**Serine/threonine protein phosphatase 2A 57 kDa regulatory subunit B' alpha isoform (B'ALPHA) in Arabidopsis thaliana**

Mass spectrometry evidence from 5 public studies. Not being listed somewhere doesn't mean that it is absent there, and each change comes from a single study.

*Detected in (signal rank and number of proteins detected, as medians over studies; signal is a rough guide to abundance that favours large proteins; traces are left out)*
root — #4600 of 7300 (2 studies, 4300 to 4900)
whole plant — #7000 of 10000 (1 study)

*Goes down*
rosettes of Arabidopsis thaliana Col-0 plants grown in 12 h light/12 h dark; 90 min twilight vs 0 min twilight in wild type: 2.8x (n=4)
Arabidopsis thaliana Col-0 plants; carbon starvation vs control with carbon: 37x (n=4)
Arabidopsis thaliana plants; nitrogen starvation vs control with nitrogen, in atg5 knockout: 2.3x (n=4)
Arabidopsis thaliana plants; nitrogen starvation vs control with nitrogen, in atg7 knockout: 3.4x (n=4)
Arabidopsis thaliana plants; nitrogen starvation vs control with nitrogen, in atg8 nine-gene mutant: 4.6x (n=4)